## mlt-9 (MAM domain-containing protein), Caenorhabditis elegans

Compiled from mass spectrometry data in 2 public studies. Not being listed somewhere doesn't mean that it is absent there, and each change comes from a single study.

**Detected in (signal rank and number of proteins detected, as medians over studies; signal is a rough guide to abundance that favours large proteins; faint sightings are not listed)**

young adult: no. 2200 of 4900 (1 study)

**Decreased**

cisplatin (300 ug/ml, 6 h) vs untreated — 1-day-old adult Caenorhabditis elegans wild-type worms — 25-fold (n=4)
cisplatin (300 ug/ml, 6 h) vs untreated, in sek-1 mutants — 1-day-old adult Caenorhabditis elegans sek-1 mutant worms — 4.7-fold (n=4)